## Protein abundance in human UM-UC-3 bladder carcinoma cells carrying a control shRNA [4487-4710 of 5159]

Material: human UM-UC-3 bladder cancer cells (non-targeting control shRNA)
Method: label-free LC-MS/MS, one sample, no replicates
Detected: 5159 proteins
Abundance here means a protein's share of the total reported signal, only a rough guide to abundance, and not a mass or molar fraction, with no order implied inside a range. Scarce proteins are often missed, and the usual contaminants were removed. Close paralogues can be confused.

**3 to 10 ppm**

| symbol | name |
| --- | --- |
| AACS | Acetoacetyl-CoA synthetase |
| ACBD6 | Acyl-CoA-binding domain-containing protein 6 |
| AKAP11 | A-kinase anchor protein 11 |
| ALG11 | GDP-Man:Man(3)GlcNAc(2)-PP-Dol alpha-1,2-mannosyltransferase |
| AMD1 | S-adenosylmethionine decarboxylase proenzyme |
| ANAPC16 | Anaphase-promoting complex subunit 16 |
| ANKRD13A | Ankyrin repeat domain-containing protein 13A |
| ANKRD27 | Ankyrin repeat domain-containing protein 27 |
| ARHGAP5 | Rho GTPase-activating protein 5 |
| ARSB | Arylsulfatase B |
| ASPSCR1 | Tether containing UBX domain for GLUT4 |
| ATG2B | Autophagy-related protein 2 homolog B |
| BECN1 | Beclin-1 |
| BLOC1S5 | Biogenesis of lysosome-related organelles complex 1 subunit 5 |
| BLTP3A | Bridge-like lipid transfer protein family member 3A |
| BRAP | BRCA1-associated protein |
| CAMKK1 | Calcium/calmodulin-dependent protein kinase kinase 1 |
| CCDC12 | Coiled-coil domain-containing protein 12 |
| CCDC97 | Coiled-coil domain-containing protein 97 |
| CCNA2 | Cyclin-A2 |
| CD46 | Membrane cofactor protein |
| CDC42EP2 | Cdc42 effector protein 2 |
| CDK5RAP1 | Mitochondrial tRNA methylthiotransferase CDK5RAP1 |
| CENPB | Major centromere autoantigen B |
| CENPS | Centromere protein S |
| CFAP36 | Cilia- and flagella-associated protein 36 |
| CHKA | Choline kinase alpha |
| CKS2 | Cyclin-dependent kinases regulatory subunit 2 |
| COMMD5 | COMM domain-containing protein 5 |
| CORO7 | Coronin-7 |
| CRYBG1 | Beta/gamma crystallin domain-containing protein 1 |
| CTNNAL1 | Alpha-catulin |
| CWC25 | Pre-mRNA-splicing factor CWC25 homolog |
| DCTN6 | Dynactin subunit 6 |
| DDX28 | Probable ATP-dependent RNA helicase DDX28 |
| DGAT1 | Diacylglycerol O-acyltransferase 1 |
| DGCR8 | Microprocessor complex subunit DGCR8 |
| DGKZ | Diacylglycerol kinase zeta |
| DLG5 | Disks large homolog 5 |
| DMXL1 | DmX-like protein 1 |
| DNAJC30 | DnaJ homolog subfamily C member 30, mitochondrial |
| DSCC1 | Sister chromatid cohesion protein DCC1 |
| DYNLL2 | Dynein light chain 2, cytoplasmic |
| EHD2 | EH domain-containing protein 2 |
| ELL | RNA polymerase II elongation factor ELL |
| EPN3 | Epsin-3 |
| ERAP2 | Endoplasmic reticulum aminopeptidase 2 |
| ESRRA | Steroid hormone receptor ERR1 |
| ETFDH | Electron transfer flavoprotein-ubiquinone oxidoreductase, mitochondrial |
| FBXO38 | F-box only protein 38 |
| FIBP | Acidic fibroblast growth factor intracellular-binding protein |
| FLCN | Folliculin |
| FLNC | Filamin-C |
| FPGT | Fucose-1-phosphate guanylyltransferase |
| GAK | Cyclin-G-associated kinase |
| GDAP2 | Ganglioside-induced differentiation-associated protein 2 |
| GGA2 | ADP-ribosylation factor-binding protein GGA2 |
| GLRX2 | Glutaredoxin-2, mitochondrial |
| GM2A | Ganglioside GM2 activator |
| GMEB1 | Glucocorticoid modulatory element-binding protein 1 |
| GOLGA7 | Golgin subfamily A member 7 |
| GSN | Gelsolin |
| GTSE1 | G2 and S phase-expressed protein 1 |
| HDAC3 | Histone deacetylase 3 |
| HELZ | Probable helicase with zinc finger domain |
| ING4 | Inhibitor of growth protein 4 |
| ITCH | E3 ubiquitin-protein ligase Itchy homolog |
| KATNB1 | Katanin p80 WD40 repeat-containing subunit B1 |
| KIFAP3 | Kinesin-associated protein 3 |
| KRI1 | Protein KRI1 homolog |
| LARS2 | Leucine--tRNA ligase, mitochondrial |
| LATS1 | Serine/threonine-protein kinase LATS1 |
| LRP8 | Low-density lipoprotein receptor-related protein 8 |
| LRRC8E | Volume-regulated anion channel subunit LRRC8E |
| LZTFL1 | Leucine zipper transcription factor-like protein 1 |
| MAN2B1 | Lysosomal alpha-mannosidase |
| MAP3K5 | Mitogen-activated protein kinase kinase kinase 5 |
| MB21D2 | Nucleotidyltransferase MB21D2 |
| MED12 | Mediator of RNA polymerase II transcription subunit 12 |
| MFN1 | Mitofusin-1 |
| MFSD5 | Molybdate-anion transporter |
| MIOS | GATOR2 complex protein MIOS |
| MND1 | Meiotic nuclear division protein 1 homolog |
| MPHOSPH8 | M-phase phosphoprotein 8 |
| MRC2 | C-type mannose receptor 2 |
| MTMR12 | Myotubularin-related protein 12 |
| MTO1 | 5-taurinomethyluridine-[tRNA] synthase subunit MTO1, mitochondrial |
| MUL1 | Mitochondrial ubiquitin ligase activator of NFKB 1 |
| MYO5B | Unconventional myosin-Vb |
| NAXD | ATP-dependent (S)-NAD(P)H-hydrate dehydratase |
| NDUFS4 | NADH dehydrogenase [ubiquinone] iron-sulfur protein 4, mitochondrial |
| NFATC2IP | NFATC2-interacting protein |
| NKAPL | NKAP-like protein |
| NT5C3B | 7-methylguanosine phosphate-specific 5'-nucleotidase |
| OPA3 | Optic atrophy 3 protein |
| PARP14 | Protein mono-ADP-ribosyltransferase PARP14 |
| PCCA | Propionyl-CoA carboxylase alpha chain, mitochondrial |
| PHF19 | PHD finger protein 19 |
| PIMREG | Protein PIMREG |
| PITX1 | Pituitary homeobox 1 |
| POP7 | Ribonuclease P protein subunit p20 |
| PPP1R9B | Neurabin-2 |
| PPP4R3B | Serine/threonine-protein phosphatase 4 regulatory subunit 3B |
| PTPRF | Receptor-type tyrosine-protein phosphatase F |
| RAB27A | Ras-related protein Rab-27A |
| RABEP2 | Rab GTPase-binding effector protein 2 |
| RAD18 | E3 ubiquitin-protein ligase RAD18 |
| RAD51 | DNA repair protein RAD51 homolog 1 |
| RAI1 | Retinoic acid-induced protein 1 |
| RELB | Transcription factor RelB |
| RNF5 | E3 ubiquitin-protein ligase RNF5 |
| RPAP1 | RNA polymerase II-associated protein 1 |
| RRAS | Ras-related protein R-Ras |
| RRN3 | RNA polymerase I-specific transcription initiation factor RRN3 |
| RWDD2B | RWD domain-containing protein 2B |
| SAC3D1 | SAC3 domain-containing protein 1 |
| SAP130 | Histone deacetylase complex subunit SAP130 |
| SCLY | Selenocysteine lyase |
| SDF2 | Stromal cell-derived factor 2 |
| SELENOT | Thioredoxin reductase-like selenoprotein T |
| SETD2 | Histone-lysine N-methyltransferase SETD2 |
| SETX | Probable helicase senataxin |
| SH3D19 | SH3 domain-containing protein 19 |
| SH3GLB2 | Endophilin-B2 |
| SKA1 | SKA complex subunit 1 |
| SLC35E1 | Solute carrier family 35 member E1 |
| SLC35G2 | Solute carrier family 35 member G2 |
| SLC7A11 | Cystine/glutamate transporter |
| SMG7 | Nonsense-mediated mRNA decay factor SMG7 |
| SNIP1 | Smad nuclear-interacting protein 1 |
| SNRNP27 | U4/U6.U5 small nuclear ribonucleoprotein 27 kDa protein |
| SPTBN4 | Spectrin beta chain, non-erythrocytic 4 |
| SREK1 | Splicing regulatory glutamine/lysine-rich protein 1 |
| STK39 | STE20/SPS1-related proline-alanine-rich protein kinase |
| SUFU | Suppressor of fused homolog |
| TAF5 | Transcription initiation factor TFIID subunit 5 |
| TBCEL | Tubulin-specific chaperone cofactor E-like protein |
| TFCP2L1 | Transcription factor CP2-like protein 1 |
| THNSL1 | Threonine synthase-like 1 |
| TM9SF1 | Transmembrane 9 superfamily member 1 |
| TNFAIP1 | BTB/POZ domain-containing adapter for CUL3-mediated RhoA degradation protein 2 |
| TNIP1 | TNFAIP3-interacting protein 1 |
| TP53BP2 | Apoptosis-stimulating of p53 protein 2 |
| TRAF6 | TNF receptor-associated factor 6 |
| TRAFD1 | TRAF-type zinc finger domain-containing protein 1 |
| TRMT61B | tRNA (adenine(58)-N(1))-methyltransferase, mitochondrial |
| TSC2 | Tuberin |
| TST | Thiosulfate sulfurtransferase |
| TTC28 | Tetratricopeptide repeat protein 28 |
| TTPAL | Alpha-tocopherol transfer protein-like |
| TUT7 | Terminal uridylyltransferase 7 |
| TWSG1 | Twisted gastrulation protein homolog 1 |
| TXNL4B | Thioredoxin-like protein 4B |
| UBAP1 | Ubiquitin-associated protein 1 |
| VAV2 | Guanine nucleotide exchange factor VAV2 |
| VPS13A | Intermembrane lipid transfer protein VPS13A |
| VPS26C | Vacuolar protein sorting-associated protein 26C |
| VPS39 | Vam6/Vps39-like protein |
| WDFY2 | WD repeat and FYVE domain-containing protein 2 |
| WDR13 | WD repeat-containing protein 13 |
| WDR45B | WD repeat domain phosphoinositide-interacting protein 3 |
| WDR62 | WD repeat-containing protein 62 |
| WDR73 | Integrator complex assembly factor WDR73 |
| WDR89 | WD repeat-containing protein 89 |
| WFS1 | Wolframin |
| WWTR1 | WW domain-containing transcription regulator protein 1 |
| YEATS4 | YEATS domain-containing protein 4 |
| ZDHHC5 | Palmitoyltransferase ZDHHC5 |
| ZFAND3 | AN1-type zinc finger protein 3 |
| ZFYVE19 | Abscission/NoCut checkpoint regulator |
| ZMYND11 | Zinc finger MYND domain-containing protein 11 |
| ZNF428 | Zinc finger protein 428 |
| ZNF512B | Zinc finger protein 512B |
| ZNF800 | Zinc finger protein 800 |

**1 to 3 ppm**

| gene | protein name |
| --- | --- |
| ADGRL2 | Adhesion G protein-coupled receptor L2 |
| AGAP3 | Arf-GAP with GTPase, ANK repeat and PH domain-containing protein 3 |
| AP3M2 | AP-3 complex subunit mu-2 |
| ARRB2 | Beta-arrestin-2 |
| C18orf21 | UPF0711 protein C18orf21 |
| CDCA7 | Cell division cycle-associated protein 7 |
| CENPL | Centromere protein L |
| CEP85 | Centrosomal protein of 85 kDa |
| CFAP418 | Cilia- and flagella-associated protein 418 |
| CHTF8 | Chromosome transmission fidelity protein 8 homolog |
| CLSPN | Claspin |
| COG8 | Conserved oligomeric Golgi complex subunit 8 |
| CYHR1 | Cysteine and histidine-rich protein 1 |
| DCAF6 | DDB1- and CUL4-associated factor 6 |
| DOCK5 | Dedicator of cytokinesis protein 5 |
| FAM20B | Glycosaminoglycan xylosylkinase |
| FAS | Tumor necrosis factor receptor superfamily member 6 |
| FRMD8 | FERM domain-containing protein 8 |
| GEM | GTP-binding protein GEM |
| GFM2 | Ribosome-releasing factor 2, mitochondrial |
| GRB10 | Growth factor receptor-bound protein 10 |
| GTPBP8 | GTP-binding protein 8 |
| HAUS3 | HAUS augmin-like complex subunit 3 |
| LAMB1 | Laminin subunit beta-1 |
| LCMT2 | tRNA wybutosine-synthesizing protein 4 |
| LIG4 | DNA ligase 4 |
| MAP3K4 | Mitogen-activated protein kinase kinase kinase 4 |
| MIA2 | Melanoma inhibitory activity protein 2 |
| MTERF4 | Transcription termination factor 4, mitochondrial |
| MTFR1L | Mitochondrial fission regulator 1-like |
| NDFIP1 | NEDD4 family-interacting protein 1 |
| NFYC | Nuclear transcription factor Y subunit gamma |
| PARVB | Beta-parvin |
| PLA2G15 | Lysosomal phospholipase A and acyltransferase |
| POLR3B | DNA-directed RNA polymerase III subunit RPC2 |
| PRCC | Proline-rich protein PRCC |
| RABGAP1L | Rab GTPase-activating protein 1-like |
| RAD9A | Cell cycle checkpoint control protein RAD9A |
| RASAL2 | Ras GTPase-activating protein nGAP |
| RDH14 | Retinol dehydrogenase 14 |
| SLAIN2 | SLAIN motif-containing protein 2 |
| SPA17 | Sperm surface protein Sp17 |
| STAMBPL1 | AMSH-like protease |
| STIM2 | Stromal interaction molecule 2 |
| TRAPPC11 | Trafficking protein particle complex subunit 11 |
| UBE2L6 | Ubiquitin/ISG15-conjugating enzyme E2 L6 |
| URGCP | Up-regulator of cell proliferation |
| VEZT | Vezatin |
| WDR83 | WD repeat domain-containing protein 83 |
| ZCCHC4 | rRNA N(6)-adenosine-methyltransferase ZCCHC4 |